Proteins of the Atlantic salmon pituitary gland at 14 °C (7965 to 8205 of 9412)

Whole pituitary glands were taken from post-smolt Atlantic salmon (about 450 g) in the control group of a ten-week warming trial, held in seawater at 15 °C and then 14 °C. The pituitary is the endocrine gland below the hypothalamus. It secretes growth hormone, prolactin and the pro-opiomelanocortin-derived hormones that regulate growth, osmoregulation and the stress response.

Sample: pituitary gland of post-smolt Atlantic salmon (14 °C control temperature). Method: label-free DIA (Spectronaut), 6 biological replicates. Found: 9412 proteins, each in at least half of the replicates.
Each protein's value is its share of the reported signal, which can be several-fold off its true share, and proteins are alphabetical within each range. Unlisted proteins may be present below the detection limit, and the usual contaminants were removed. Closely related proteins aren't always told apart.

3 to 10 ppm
AB14B (Abhydrolase domain-containing protein 14B); alg9 (Mannosyltransferase); anapc4 (Anaphase-promoting complex subunit 4); ankrd13a (Ankyrin repeat domain-containing protein 13A isoform X1); basp1 (Brain acid soluble protein 1); BR44L (Mitochondrial pyruvate carrier); CC115 (Coiled-coil domain-containing protein 115); cd99l2 (CD99 antigen-like protein 2 isoform X1); cfdp1 (Craniofacial development protein 1); CL005 (fructose-2,6-bisphosphate 2-phosphatase); daam1 (Disheveled-associated activator of morphogenesis 1 isoform X1); dab2 (Disabled homolog 2 isoform X1); DBLOH (Direct IAP-binding protein with low pI); dennd6a (Protein DENND6A); dhrs7 (Dehydrogenase/reductase SDR family member 7); DNAL1 (Dynein light chain 1, axonemal); fam175b (BRISC complex subunit Abro1 isoform X1).
fam185a (Protein FAM185A); fgf12 (Fibroblast growth factor); FYN (Tyrosine-protein kinase); gucy1b3 (guanylate cyclase); heatr6 (HEAT repeat-containing protein 6); ift122 (Intraflagellar transport protein 122 homolog isoform X2); khk (Ketohexokinase isoform X1); LIPS (Hormone-sensitive lipase); LOC100136797 (Homeobox protein); LOC100380651 (Protein virilizer homolog); LOC106560577 (Occludin); LOC106560732 (Membrane-associated guanylate kinase, WW and PDZ domain-containing protein 2-like isoform X1); LOC106560894 (Peptide deformylase); LOC106560927 (Zinc finger protein 319-like isoform X1); LOC106560984 (SRSF protein kinase 2-like isoform X2); LOC106561144 (Repulsive guidance molecule A-like); LOC106561385 (Tetraspanin-9-like isoform X1).
LOC106561641 (Contactin-1a-like); LOC106561909 (Serine/threonine-protein kinase BRSK2-like isoform X1); LOC106561979 (Uncharacterized protein KIAA0754); LOC106562153 (Amyloid beta A4 precursor protein-binding family A member 2-like isoform X1); LOC106562741 (Golgin subfamily B member 1-like); LOC106563019 (Tenascin-like isoform X1); LOC106563118 (Calcium/calmodulin-dependent protein kinase kinase 2-like isoform X1); LOC106563484 (Guanine nucleotide-binding protein subunit gamma); LOC106563529 (Vesicular glutamate transporter 2.1-like); LOC106563878 (Tripartite motif-containing protein 3-like); LOC106563898 (Exocyst complex component 6-like); LOC106564911 (E2/E3 hybrid ubiquitin-protein ligase UBE2O-like isoform X1); LOC106565165 (Protein KIAA1045-like isoform X1); LOC106565587 (protein polybromo-1-like); LOC106565595 (ATP-dependent RNA helicase DQX1-like); LOC106565831 (EGF domain-specific O-linked N-acetylglucosamine transferase-like); LOC106565914 (Voltage-gated potassium channel subunit beta-1).
LOC106565929 (Zinc finger protein 618-like isoform X1); LOC106566037 (Potassium voltage-gated channel subfamily A member 2); LOC106566370 (RIMS-binding protein 2-like isoform X1); LOC106566426 (Kinesin-like protein); LOC106566752 (Transporter); LOC106566898 (E3 ubiquitin-protein ligase); LOC106567158 (Plexin-A2-like); LOC106567384 (N-acetylaspartylglutamate synthase); LOC106567664 (Rab5 GDP/GTP exchange factor-like); LOC106567863 (Ribonucleoside-diphosphate reductase); LOC106568034 (Connector enhancer of kinase suppressor of ras 2-like); LOC106568118 (Protocadherin gamma-B7-like); LOC106568497 (Probable E3 ubiquitin-protein ligase HERC1); LOC106568584 (Paralemmin-2-like); LOC106568934 (Retinol-binding protein 1-like isoform X2); LOC106568944 (Regulator of nonsense transcripts 1 isoform X1); LOC106569088 (Transporter).
LOC106569193 (Rho GTPase-activating protein 21-like isoform X1); LOC106569194 (Dipeptidyl aminopeptidase-like protein 6 isoform X1); LOC106569317 (RING-type E3 ubiquitin transferase); LOC106569543 (Potassium/sodium hyperpolarization-activated cyclic nucleotide-gated channel 2-like); LOC106569790 (GPI-anchor transamidase); LOC106570110 (Translation initiation factor IF-2-like); LOC106570198 (Transcriptional repressor p66-beta-like isoform X1); LOC106570879 (Protein crumbs homolog 2-like); LOC106571336 (mitogen-activated protein kinase kinase kinase); LOC106572120 (Syntaphilin-like isoform X1); LOC106572606 (Junctophilin); LOC106572753 (Eukaryotic translation initiation factor 4B-like isoform X1); LOC106573034 (Collagen alpha-1(XIV) chain-like); LOC106573040 (Filamin-C-like isoform X1); LOC106573059 (Calcium/calmodulin-dependent protein kinase type 1D-like isoform X1); LOC106573238 (Metallophosphoesterase MPPED2-like); LOC106573299 (Liprin-beta-1-like isoform X1).
LOC106573688 (Gigaxonin-like isoform X1); LOC106573878 (Guanidinoacetate N-methyltransferase); LOC106574088 (Leucine-rich repeat-containing protein 15-like); LOC106574196 (Vesicle-associated membrane protein 1-like); LOC106574387 (Zinc finger protein 687-like isoform X1); LOC106575178 (Cytochrome P450 20A1-like isoform X1); LOC106575187 (CLIP-associating protein 1-like isoform X1); LOC106576204 (Potassium voltage-gated channel subfamily D member 2-like); LOC106576430 (Cytoskeleton-associated protein 4-like); LOC106576956 (Nuclear valosin-containing protein-like); LOC106577482 (Protocadherin-7-like isoform X1); LOC106578073 (Heat shock 70 kDa protein 12B-like); LOC106578147 (Dysferlin-like); LOC106578192 (Protein phosphatase methylesterase 1); LOC106578455 (dual-specificity kinase); LOC106578489 (Tissue factor); LOC106578549 (MAGUK p55 subfamily member 7-like isoform X1).
LOC106578846 (ABC-type glutathione-S-conjugate transporter); LOC106579281 (S-adenosylmethionine synthase); LOC106579454 (Transferrin receptor protein 1-like isoform X1); LOC106579843 (NFU1 iron-sulfur cluster scaffold homolog, mitochondrial); LOC106579981 (Golgin subfamily A member 1-like isoform X1); LOC106580349 (Inositol polyphosphate 5-phosphatase K-like isoform X1); LOC106580777 (Gem-associated protein 4-like); LOC106580802 (Cylicin-1-like isoform X1); LOC106581411 (putative N-acetylated-alpha-linked acidic dipeptidase); LOC106581522 (Protein-tyrosine sulfotransferase); LOC106581900 (Phosphodiesterase); LOC106581973 (DCN1-like protein); LOC106582087 (alpha-1,2-Mannosidase); LOC106582101 (Immunoglobulin superfamily member 3-like isoform X1); LOC106582144 (Amyloid-beta A4 protein); LOC106582438 (1-acyl-sn-glycerol-3-phosphate acyltransferase gamma-like isoform X2); LOC106582637 (non-specific serine/threonine protein kinase).
LOC106582708 (Synaptotagmin); LOC106582818 (Protein argonaute-1 isoform X1); LOC106583121 (Ethanolamine kinase 1-like); LOC106583242 (phosphoinositide 5-phosphatase); LOC106583779 (Phosphatidate cytidylyltransferase, mitochondrial); LOC106584054 (Histone-binding protein N1/N2-like isoform X1); LOC106584192 (Cadherin-2-like); LOC106584524 (Non-muscle caldesmon-like isoform X1); LOC106584850 (DnaJ homolog subfamily A member 4-like); LOC106585713 (Cytoplasmic phosphatidylinositol transfer protein 1-like isoform X1); LOC106585834 (Perforin-1-like); LOC106585971 (Zinc finger RNA-binding protein-like isoform X1); LOC106586460 (SEC14 domain and spectrin repeat-containing protein 1-like isoform X1); LOC106587230 (SH2 domain-containing adapter protein F-like isoform X1); LOC106587291 (Phosphorylase b kinase regulatory subunit); LOC106587980 (Casein kinase II subunit alpha'-like); LOC106588219 (Protein PRRC2A-like isoform X1).
LOC106588311 (Brevican core protein-like isoform X1); LOC106588342 (Protein prune homolog isoform X1); LOC106588778 (Organic cation transporter protein-like); LOC106589149 (N-terminal EF-hand calcium-binding protein 1-like); LOC106589538 (Trinucleotide repeat-containing gene 6B protein-like isoform X1); LOC106589870 (Paralemmin-3-like isoform X1); LOC106591176 (Metal transporter); LOC106591268 (Sulfhydryl oxidase); LOC106592319 (Low-density lipoprotein receptor-related protein 1-like); LOC106593808 (Neuroblastoma-amplified sequence-like); LOC106594165 (Vimentin A1-like); LOC106594456 (Complement C4-like); LOC106594571 (Epidermal growth factor receptor kinase substrate 8-like); LOC106595381 (Lysosomal alpha-glucosidase-like isoform X1); LOC106595576 (Bardet-Biedl syndrome 4 protein-like); LOC106596430 (Guanine nucleotide-binding protein G(Olf) subunit alpha-like); LOC106597631 (Calcium/calmodulin-dependent protein kinase type II subunit delta-like).
LOC106598877 (Kinesin-like protein KIF1A isoform X1); LOC106599044 (Protein bassoon-like); LOC106599889 (5-beta-cholestane-3-alpha,7-alpha-diol 12-alpha-hydroxylase-like); LOC106600488 (Phosphatidylinositol-4,5-bisphosphate 4-phosphatase); LOC106600492 (Succinate dehydrogenase cytochrome b560 subunit, mitochondrial); LOC106600539 (Gamma-aminobutyric acid receptor subunit beta-1-like isoform X1); LOC106601275 (Retinol dehydrogenase 8-like); LOC106601752 (G-protein coupled receptor family C group 5 member B-like); LOC106602049 (Stonustoxin subunit beta-like); LOC106602080 (Smith-Magenis syndrome chromosomal region candidate gene 8 protein-like); LOC106602443 (Nesprin-3-like); LOC106602744 (Tripartite motif-containing protein 2 isoform X1); LOC106603076 (APC membrane recruitment protein 2-like); LOC106603506 (Nesprin-1-like isoform X1); LOC106603551 (Ubiquitin carboxyl-terminal hydrolase 25-like isoform X1); LOC106603685 (Tripartite motif-containing protein 16-like); LOC106603809 (Protein transport protein Sec24A-like isoform X1).
LOC106604078 (Uracil phosphoribosyltransferase homolog); LOC106604089 (Magnesium transporter protein 1-like); LOC106604134 (Shootin-1); LOC106604166 (Protocadherin-11 X-linked-like isoform X1); LOC106605242 (Ubiquilin-4-like); LOC106605949 (Tyrosine-protein phosphatase non-receptor type 3-like); LOC106606482 (cAMP-dependent protein kinase type I-beta regulatory subunit-like); LOC106606503 (Mitochondrial import inner membrane translocase subunit tim16-like); LOC106606828 (Lipid phosphate phosphohydrolase 3-like); LOC106607018 (Acyl-coenzyme A thioesterase 6); LOC106607206 (Hemicentin-1-like isoform X1); LOC106607216 (Hemicentin-1-like); LOC106607748 (Low-density lipoprotein receptor-related protein 11-like isoform X1); LOC106608052 (1-phosphatidylinositol 4,5-bisphosphate phosphodiesterase beta-1-like); LOC106608280 (Signal-induced proliferation-associated 1-like protein 1); LOC106608331 (Sodium/calcium exchanger 1-like isoform X1); LOC106608492 (Ciliary neurotrophic factor).
LOC106608832 (Tetratricopeptide repeat protein 5-like isoform X1); LOC106608863 (Fatty-acid amide hydrolase 2-A-like); LOC106609515 (AT-rich interactive domain-containing protein 2-like isoform X1); LOC106609565 (Ankyrin repeat and sterile alpha motif domain-containing protein 1B-like); LOC106609641 (Protein piccolo-like); LOC106610255 (Coronin); LOC106610626 (Echinoderm microtubule-associated protein-like 1 isoform X1); LOC106611071 (Regulator of G-protein signaling 6-like isoform X1); LOC106611454 (Atlastin-1-like isoform X1); LOC106612886 (DCN1-like protein); LOC106612896 (Serine/threonine-protein kinase DCLK1-like isoform X1); LOC106612957 (Beta-galactosidase); LOC106613115 (Eukaryotic translation initiation factor 4 gamma 1-like isoform X1); LOC106613214 (Cytoplasmic dynein 2 heavy chain 1-like); LOC106613316 (DNA-binding protein SATB); LOC106613492 (26S proteasome non-ATPase regulatory subunit 1); LOC106613514 (RNA-binding protein 25-like).
lypa2 (palmitoyl-protein hydrolase); manba (beta-mannosidase); MDA5 (RNA helicase); med1 (Mediator of RNA polymerase II transcription subunit 1); mrpl16 (39S ribosomal protein L16, mitochondrial); mtif3 (Translation initiation factor IF-3, mitochondrial); pacs2 (Phosphofurin acidic cluster sorting protein 2 isoform X1); pex3 (Peroxisomal assembly protein PEX3); prkaa2 (Acetyl-CoA carboxylase kinase); ptpn2 (Tyrosine-protein phosphatase non-receptor type); ralgapa1 (Ral GTPase-activating protein subunit alpha-1 isoform X1); rars2 (arginine--tRNA ligase); rasgrp2 (RAS guanyl-releasing protein 2); rfwd2 (E3 ubiquitin-protein ligase RFWD2 isoform X1); robo1 (Roundabout homolog 1); RT35 (28S ribosomal protein S35, mitochondrial); SENP8 (Sentrin-specific protease 8).
setd7 ([histone H3]-lysine(4) N-methyltransferase); SF3B5 (Splicing factor 3B subunit 5); slc30a5 (Zinc transporter); spd2b (SH3 and PX domain-containing protein 2B isoform X1); SPN1 (Snurportin-1); syne1 (Nesprin-1 isoform X1); T126A (Transmembrane protein 126A); tau (Microtubule-associated protein); TCOF (Treacle protein); TIP41 (TIP41-like protein); tm7sf2 (Delta(14)-sterol reductase); tmem55a (Phosphatidylinositol-4,5-bisphosphate 4-phosphatase); ubap2 (Ubiquitin-associated protein 2 isoform X1); uckl1 (Uridine-cytidine kinase); vprbp (Protein VPRBP isoform X1); vps50 (Syndetin isoform X1); wdr75 (WD repeat-containing protein 75 isoform X1).
zc3h11a (Zinc finger CCCH domain-containing protein 11A); zfr (Zinc finger RNA-binding protein isoform X1); zmat2 (Zinc finger matrin-type protein 2).